# LOC543402 (Dehydrin), Triticum aestivum

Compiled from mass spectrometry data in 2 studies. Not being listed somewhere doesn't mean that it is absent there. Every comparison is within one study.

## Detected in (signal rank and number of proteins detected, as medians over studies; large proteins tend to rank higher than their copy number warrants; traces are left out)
root — no. 570 of 6100 (1 study)
leaf — no. 580 of 4100 (1 study)

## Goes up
leaves of hydroponically grown wheat seedlings (cultivar Leningradskaya 6); drought (20% PEG-6000, 8 days) vs control: 1.6-fold (n=3)